**Triticum aestivum Protein ROOT HAIR DEFECTIVE 3 homolog (TRAES_3BF047600010CFD_c1) [A0A077S025]**

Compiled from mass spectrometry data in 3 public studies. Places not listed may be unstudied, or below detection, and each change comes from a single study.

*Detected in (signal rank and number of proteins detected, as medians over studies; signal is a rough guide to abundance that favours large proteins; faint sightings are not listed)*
root [rank 290 of 6100 (1 study)]
wheat flour [rank 980 of 1900 (1 study)]
leaf [rank 2600 of 4100 (1 study)]